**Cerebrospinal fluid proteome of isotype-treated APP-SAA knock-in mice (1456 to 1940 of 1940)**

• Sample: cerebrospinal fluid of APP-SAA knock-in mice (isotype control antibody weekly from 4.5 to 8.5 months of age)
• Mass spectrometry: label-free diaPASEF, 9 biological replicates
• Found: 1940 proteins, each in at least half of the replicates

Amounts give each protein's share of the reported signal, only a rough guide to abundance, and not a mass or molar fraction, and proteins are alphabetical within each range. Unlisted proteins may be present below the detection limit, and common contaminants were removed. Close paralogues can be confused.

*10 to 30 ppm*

| gene | accession |
| --- | --- |
| Abat | P61922 |
| Abi1 | Q8CBW3 |
| Abi3bp | A0A338P6S8 |
| Acly | Q91V92 |
| Acot1 | O55137 |
| Actr3 | Q99JY9 |
| Acy1 | Q99JW2 |
| Acy3 | Q91XE4 |
| Add1 | Q9QYC0 |
| Ahsa1 | Q8BK64 |
| Akr1e2 | Q9DCT1 |
| Ang | P21570 |
| Angpt2 | O35608 |
| Anxa2 | P07356 |
| Ap2m1 | P84091 |
| Apip | Q9WVQ5 |
| Arhgap1 | Q5FWK3 |
| Arpc2 | Q9CVB6 |
| Arpc3 | Q9JM76 |
| As3mt | Q91WU5 |
| Atp1a3 | Q6PIC6 |
| Atp1b3 | P97370 |
| Atp5f1a | Q03265 |
| B3galt6 | Q91Z92 |
| B3gat3 | P58158 |
| B4galnt4 | Q766D5 |
| Bace1 | P56818 |
| Bcat1 | P24288 |
| Blvra | Q9CY64 |
| Camk2g | Q923T9 |
| Capg | P24452 |
| Cat | P24270 |
| Cbr3 | Q8K354 |
| Ccl8 | Q9Z121 |
| Cct7 | P80313 |
| Cd81 | P35762 |
| Cdh12 | Q5RJH3 |
| Cdh20 | Q9Z0M3 |
| Cdnf | Q8CC36 |
| Cfhr4 | E9Q8B5 |
| Chrd | Q9Z0E2 |
| Cmpk2 | Q3U5Q7 |
| Col11a2 | Q64739 |
| Col16a1 | Q8BLX7 |
| Col4a1 | P02463 |
| Colec11 | Q3SXB8 |
| Cryz | P47199 |
| Cs | Q9CZU6 |
| Csad | Q9DBE0 |
| Cse1l | Q9ERK4 |
| Csrp1 | P97315 |
| Cstb | Q62426 |
| Ctrb1 | Q9CR35 |
| Cyria | Q8BHZ0 |
| Dars1 | Q922B2 |
| Dcbld2 | Q91ZV3 |
| Dchs1 | E9PVD3 |
| Dcps | Q9DAR7 |
| Dctn2 | Q99KJ8 |
| Ddt | O35215 |
| Ddx39b | Q9Z1N5 |
| Dgcr2 | P98154 |
| Dhdh | Q9DBB8 |
| Dnpep | Q9Z2W0 |
| Dpp10 | Q6NXK7 |
| Dspp | P97399 |
| Dync1h1 | Q9JHU4 |
| Eef1g | Q9D8N0 |
| Egflam | Q4VBE4 |
| Ehd1 | Q9WVK4 |
| Eif6 | O55135 |
| Ext1 | P97464 |
| Ezr | P26040 |
| Fam171b | Q14CH0 |
| Fam234a | Q8C0Z1 |
| Fasn | P19096 |
| Fdps | Q920E5 |
| Fermt2 | Q8CIB5 |
| Fh | P97807 |
| Flna | Q8BTM8 |
| Flt3 | Q00342 |
| Fstl3 | Q9EQC7 |
| Gabarapl2 | P60521 |
| Gdf2 | Q9WV56 |
| Ggct | Q9D7X8 |
| Ginm1 | Q91WR6 |
| Gja1 | P23242 |
| Glrx3 | Q9CQM9 |
| Gnb1 | P62874 |
| Gnb2 | P62880 |
| Gnpda2 | Q9CRC9 |
| Gsta4 | P24472 |
| Gstt2 | Q61133 |
| H1-4 | P43274 |
| Hal | P35492 |
| Hars1 | Q61035 |
| Hhip | Q7TN16 |
| Hnrnpa1 | P49312 |
| Hnrnpk | P61979 |
| Hspa1b/Hspa1a | P17879 |
| Ifit3 | Q64345 |
| Ighv1-20 | A0A075B5U6 |
| Ighv1-43 | A0A075B5V7 |
| Ighv1-47 | A0A075B5V8 |
| Ighv1-77 | A0A0B4J1M0 |
| Ighv7-1 | A0A075B5S2 |
| Igkv12-46 | A0A140T8P6 |
| Igkv13-84 | A0A140T8N3 |
| Igkv16-104 | A0A0B4J1I1 |
| Igkv3-7 | A0A075B5N9 |
| Igkv4-63 | A0A075B5M1 |
| Igkv9-124 | A0A075B5K2 |
| Il13ra2 | O88786 |
| Inpp1 | P49442 |
| Itgb1 | P09055 |
| Jam2 | Q9JI59 |
| Jmjd8 | Q3TA59 |
| Kcnj13 | P86046 |
| Kctd12 | Q6WVG3 |
| Kiaa1549 | Q68FD9 |
| Kpnb1 | P70168 |
| Lin7c | O88952 |
| Lingo2 | Q3URE9 |
| Lipa | Q9Z0M5 |
| Lman2l | P59481 |
| Lox | P28301 |
| Lpo | Q5SW46 |
| Lrfn1 | Q2WF71 |
| Lrfn5 | Q8BXA0 |
| Ltbp1 | Q8CG19 |
| Ltbp3 | Q61810 |
| Ly6c1 | P0CW02 |
| Manea | Q6NXH2 |
| Mapk1 | P63085 |
| Mapt | P10637 |
| Masp1 | P98064 |
| Mbl1 | P39039 |
| Met | P16056 |
| Mpi | Q924M7 |
| Mri1 | Q9CQT1 |
| Mt3 | P28184 |
| Mthfd1 | Q922D8 |
| Mup17 | B5X0G2 |
| Myh9 | Q8VDD5 |
| Myl6 | Q60605 |
| Nagk | Q9QZ08 |
| Nampt | Q99KQ4 |
| Nans | Q99J77 |
| Napa | Q9DB05 |
| Ndrg3 | Q9QYF9 |
| Nefm | P08553 |
| Nif3l1 | Q9EQ80 |
| Nlgn2 | Q69ZK9 |
| Nsfl1c | Q9CZ44 |
| Nt5c | Q9JM14 |
| Ntng2 | Q8R4F1 |
| Nxn | P97346 |
| Olfm2 | Q8BM13 |
| Olfml2b | Q3V1G4 |
| Pafah1b1 | P63005 |
| Pcdh18 | Q8VHR0 |
| Pcp4l1 | Q6W8Q3 |
| Pdgfrb | P05622 |
| Pfkm | P47857 |
| Phyhd1 | Q9DB26 |
| Pkp1 | P97350 |
| Pla2g3 | Q8BZT7 |
| Plac9 | Q8K262 |
| Plxna3 | P70208 |
| Plxna4 | Q80UG2 |
| Plxnc1 | Q9QZC2 |
| Pmm2 | Q9Z2M7 |
| Pomk | Q3TUA9 |
| Ppp1cb | P62141 |
| Ppp2ca | P63330 |
| Prdx3 | P20108 |
| Prkar2a | P12367 |
| Proz | Q9CQW3 |
| Prrg1 | A2BFE8 |
| Psma6 | Q9QUM9 |
| Psmb3 | Q9R1P1 |
| Psmb7 | P70195 |
| Psph | Q99LS3 |
| Ptprr | Q62132 |
| Rab6a | P35279 |
| Rack1 | P68040 |
| Rap1gds1 | E9Q912 |
| Renbp | P82343 |
| Retnlg | Q8K426 |
| Rpl13 | P47963 |
| Rpl23a | P62751 |
| Rpl7a | P12970 |
| Rplp0 | P14869 |
| Rps13 | P62301 |
| Rps16 | P14131 |
| Rps3 | P62908 |
| Rps4x | P62702 |
| Rps9 | Q6ZWN5 |
| Rpsa | P14206 |
| S100a11 | P50543 |
| Sell | P18337 |
| Sema3b | Q62177 |
| Sema4c | Q64151 |
| Serpinb1b | Q8VHP7 |
| Serpinb9 | O08797 |
| Slc38a3 | Q9DCP2 |
| Slc39a12 | Q5FWH7 |
| Slit3 | Q9WVB4 |
| Snap25 | P60879 |
| Sptan1 | P16546 |
| Stx12 | Q9ER00 |
| Stx7 | O70439 |
| Sugt1 | Q9CX34 |
| Sumf1 | Q8R0F3 |
| Syn1 | O88935 |
| Tgfbr1 | Q64729 |
| Thbs1 | P35441 |
| Thbs3 | Q05895 |
| Thnsl2 | Q80W22 |
| Thop1 | Q8C1A5 |
| Tie1 | Q06806 |
| Tinagl1 | Q99JR5 |
| Tiprl | Q8BH58 |
| Tln1 | P26039 |
| Tmem130 | Q6NXM3 |
| Tpm3 | P21107 |
| Trhde | Q8K093 |
| Tsc22d1 | P62500 |
| Tspan2 | Q922J6 |
| Txndc12 | Q9CQU0 |
| Txndc5 | Q91W90 |
| Uchl3 | Q9JKB1 |
| Unc5a | Q8K1S4 |
| Usp14 | Q9JMA1 |
| Vapb | Q9QY76 |
| Vps29 | Q9QZ88 |
| Vwa5a | Q99KC8 |
| Xpnpep1 | Q6P1B1 |

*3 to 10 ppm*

| gene | protein id |
| --- | --- |
| A4galt | Q67BJ4 |
| Acrbp | Q3V140 |
| Adamtsl2 | Q7TSK7 |
| Add3 | Q9QYB5 |
| Adgra3 | Q7TT36 |
| Adh1 | P00329 |
| Adsl | P54822 |
| Aldh2 | P47738 |
| Aldob | Q91Y97 |
| Ank2 | Q8C8R3 |
| Anxa1 | P10107 |
| Anxa6 | P14824 |
| Arcn1 | Q5XJY5 |
| Arf4 | P61750 |
| Arhgdib | Q61599 |
| Arpc1b | Q9WV32 |
| Arpc5 | Q9CPW4 |
| Arpin | Q9D0A3 |
| Astn2 | Q80Z10 |
| Atp5f1b | P56480 |
| Atp6v1b2 | P62814 |
| Bax | Q07813 |
| Bola2 | Q8BGS2 |
| Bpifa2 | P07743 |
| Brinp1 | Q920P3 |
| Brox | Q8K2Q7 |
| Ca8 | P28651 |
| Cab39l | Q9DB16 |
| Calcb | Q99MP3 |
| Cald1 | E9QA15 |
| Capn2 | O08529 |
| Capza1 | P47753 |
| Carhsp1 | Q9CR86 |
| Cct8 | P42932 |
| Cdh18 | E9Q9Q6 |
| Cdhr1 | Q8VHP6 |
| Chst12 | Q99LL3 |
| Cltb | Q6IRU5 |
| Copa | Q8CIE6 |
| Coro1a | O89053 |
| Cpped1 | Q8BFS6 |
| Crb2 | Q80YA8 |
| Crkl | P47941 |
| Cspg4b | F6RXI4 |
| Des | P31001 |
| Dnajb11 | Q99KV1 |
| Dpysl3 | Q62188 |
| Dync1li2 | Q6PDL0 |
| Eef1d | P57776 |
| Efhd2 | Q9D8Y0 |
| Enpp4 | Q8BTJ4 |
| Ephx2 | P34914 |
| Esam | Q925F2 |
| Fhl1 | P97447 |
| Flrt3 | Q8BGT1 |
| Flt4 | P35917 |
| Fnta | Q61239 |
| Fstl4 | Q5STE3 |
| Furin | P23188 |
| Gapdhrt | S4R1W1 |
| Gars1 | Q9CZD3 |
| Gart | Q64737 |
| Gbe1 | Q9D6Y9 |
| Gbp2 | Q9Z0E6 |
| Gbp9 | Q8BTS3 |
| Gclc | P97494 |
| Gclm | O09172 |
| Get3 | O54984 |
| Gfus | P23591 |
| Gmds | Q8K0C9 |
| Gmppb | Q8BTZ7 |
| Gpd1l | Q3ULJ0 |
| Gpx4 | O70325 |
| Gstm7 | Q80W21 |
| Gstt3 | Q99L20 |
| Gstz1 | Q9WVL0 |
| Hdgf | P51859 |
| Hmgb1 | P63158 |
| Hmgcs1 | Q8JZK9 |
| Hnrnpa3 | Q8BG05 |
| Hnrnpc | Q9Z204 |
| Hnrnpu | Q8VEK3 |
| Hspa12a | Q8K0U4 |
| Hspa2 | P17156 |
| Hspa4l | P48722 |
| Hsph1 | Q61699 |
| Iah1 | Q9DB29 |
| Idi1 | P58044 |
| Ighv1-81 | A0A075B5Y4 |
| Ighv10-1 | A0A0B4J1J6 |
| Ighv13-2 | A0A087WPN7 |
| Ighv2-5 | A0A075B5Q3 |
| Ighv8-8 | A0A0A6YXQ0 |
| Igkv13-85 | A0A075B666 |
| Inmt | P40936 |
| Iqgap1 | Q9JKF1 |
| Isoc1 | Q91V64 |
| Itgb2 | P11835 |
| Krt18 | P05784 |
| L3hypdh | Q9CXA2 |
| Lactb2 | Q99KR3 |
| Lasp1 | Q61792 |
| Lgals3 | P16110 |
| Lhpp | Q9D7I5 |
| Lmna | P48678 |
| Lsr | Q99KG5 |
| Ly6d | P35459 |
| Map1a | Q9QYR6 |
| Map2 | P20357 |
| Map2k1 | P31938 |
| Mapre1 | Q61166 |
| Marcksl1 | P28667 |
| Mat2a | Q3THS6 |
| Mat2b | Q99LB6 |
| Mdk | P12025 |
| Mlc1 | Q8VHK5 |
| Mtcl3 | Q6NZL0 |
| Mvp | Q9EQK5 |
| Myg1 | Q9JK81 |
| Myl1 | P05977 |
| Myl12b | Q3THE2 |
| Myrf | Q3UR85 |
| Naca | P70670 |
| Nap1l4 | Q78ZA7 |
| Ncl | P09405 |
| Ndrg1 | Q62433 |
| Nhlrc2 | Q8BZW8 |
| Npl | Q9DCJ9 |
| Nucb2 | P81117 |
| Oplah | Q8K010 |
| P10404 | P10404 |
| Pa2g4 | P50580 |
| Pabpc1 | P29341 |
| Pafah1b2 | Q61206 |
| Pals2 | Q9JLB0 |
| Pbdc1 | Q9D0B6 |
| Pcbp2 | Q61990 |
| Pcna | P17918 |
| Pcsk9 | Q80W65 |
| Pde1a | Q61481 |
| Pdgfa | P20033 |
| Pfas | Q5SUR0 |
| Phyhipl | Q8BGT8 |
| Plpbp | Q9Z2Y8 |
| Pls3 | Q99K51 |
| Plxnd1 | Q3UH93 |
| Pnpo | Q91XF0 |
| Ppp2r2a | Q6P1F6 |
| Psmb4 | P99026 |
| Psmb5 | O55234 |
| Psmb6 | Q60692 |
| Psmc3 | O88685 |
| Psmd14 | O35593 |
| Psmd3 | P14685 |
| Psmd5 | Q8BJY1 |
| Pura | P42669 |
| Rhoa | Q9QUI0 |
| Robo4 | Q8C310 |
| Rpl10a | P53026 |
| Rpl10l/Rpl10 | P86048 |
| Rpl12 | P35979 |
| Rpl13a | P19253 |
| Rpl15 | Q9CZM2 |
| Rpl18 | P35980 |
| Rpl19 | P84099 |
| Rpl22 | P67984 |
| Rpl23 | P62830 |
| Rpl24 | Q8BP67 |
| Rpl31 | P62900 |
| Rpl35 | Q6ZWV7 |
| Rpl6 | P47911 |
| Rpl7 | P14148 |
| Rps11 | P62281 |
| Rps12 | P63323 |
| Rps14 | P62264 |
| Rps15a | P62245 |
| Rps18 | P62270 |
| Rps2 | P25444 |
| Rps20 | P60867 |
| Rps28 | P62858 |
| Rps3a | P97351 |
| Rps8 | P62242 |
| Rtn1 | Q8K0T0 |
| Saa1 | P05366 |
| Sar1a | P36536 |
| Sars1 | P26638 |
| Scrn2 | Q8VCA8 |
| Sdsl | Q8R238 |
| Selenof | Q9ERR7 |
| Sema4d | O09126 |
| Septin11 | Q8C1B7 |
| Septin7 | O55131 |
| Set | Q9EQU5 |
| Setd7 | Q8VHL1 |
| Sgta | Q8BJU0 |
| Slc25a5 | P51881 |
| Slc6a11 | P31650 |
| Snd1 | Q78PY7 |
| Snx2 | Q9CWK8 |
| Snx6 | Q6P8X1 |
| Sorbs1 | Q62417 |
| Sri | Q6P069 |
| St8sia4 | Q64692 |
| Stc1 | O55183 |
| Stk39 | Q9Z1W9 |
| Strap | Q9Z1Z2 |
| Sulf2 | Q8CFG0 |
| Thsd7a | Q69ZU6 |
| Tln2 | Q71LX4 |
| Tom1l2 | Q5SRX1 |
| Tpd52 | Q62393 |
| Tpd52l2 | Q9CYZ2 |
| Tpm2 | P58774 |
| Tsn | Q62348 |
| Ttll12 | Q3UDE2 |
| Tubb3 | Q9ERD7 |
| Twf2 | Q9Z0P5 |
| Ube2i | P63280 |
| Ube2k | P61087 |
| Ube2m | P61082 |
| Vat1l | Q80TB8 |
| Vps26a | P40336 |
| Vps26b | Q8C0E2 |

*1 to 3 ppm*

| gene | protein id |
| --- | --- |
| Aamp | Q3TJ22 |
| Adprs | Q8CG72 |
| Adss2 | P46664 |
| Ca1 | P13634 |
| Cab39 | Q06138 |
| Clec4f | P70194 |
| Clic6 | Q8BHB9 |
| Dusp3 | Q9D7X3 |
| Fis1 | Q9CQ92 |
| Galk2 | Q68FH4 |
| Gbp3 | Q61107 |
| Hykk | Q5U5V2 |
| Pfkl | P12382 |
| Ppp1ca | P62137 |
| Ppp1r1a | Q9ERT9 |
| Prmt1 | Q9JIF0 |
| Rab1b | Q9D1G1 |
| Rab21 | P35282 |
| Rpl11 | Q9CXW4 |
| Rpl14 | Q9CR57 |
| Rpl18a | P62717 |
| Scrn3 | Q3TMH2 |
| Tubb6 | Q922F4 |
| Wars1 | P32921 |